# Tenascin XB (TNXB) in Bos taurus [F1MPK6]

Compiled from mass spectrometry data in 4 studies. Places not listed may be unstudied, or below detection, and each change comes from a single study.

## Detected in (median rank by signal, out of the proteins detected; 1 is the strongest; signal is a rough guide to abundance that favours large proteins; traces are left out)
- rumen epithelium [rank 58 of 3000 (1 study)]
- anterior pituitary [rank 1400 of 3800 (1 study)]
- submandibular gland [rank 1800 of 3100 (1 study)]

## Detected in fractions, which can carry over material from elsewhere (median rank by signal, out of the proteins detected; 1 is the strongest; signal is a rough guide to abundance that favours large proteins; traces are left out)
- oviduct, decellularized extracellular matrix [rank 300 of 2500 (1 study)]
- ovarian medulla, decellularized extracellular matrix [rank 310 of 2200 (1 study)]
- endometrium, decellularized extracellular matrix [rank 360 of 1900 (1 study)]
- ovarian cortex, decellularized extracellular matrix [rank 410 of 1900 (1 study)]